== SUPT6H (Transcription elongation factor spt6) in Bos taurus ==

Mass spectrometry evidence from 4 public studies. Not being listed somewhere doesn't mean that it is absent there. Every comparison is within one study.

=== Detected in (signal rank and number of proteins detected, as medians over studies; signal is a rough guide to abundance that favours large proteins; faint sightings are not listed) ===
* peripheral blood lymphocytes  no. 1100 of 1900 (1 study)
* MDBK cells (Bos taurus with Caprine alphaherpesvirus 1)  no. 1900 of 3100 (1 study)
* MDBK cells  no. 1900 of 3100 (1 study)
* myoblasts  no. 2600 of 4800 (1 study)
* testis  no. 2500 of 4400 (1 study)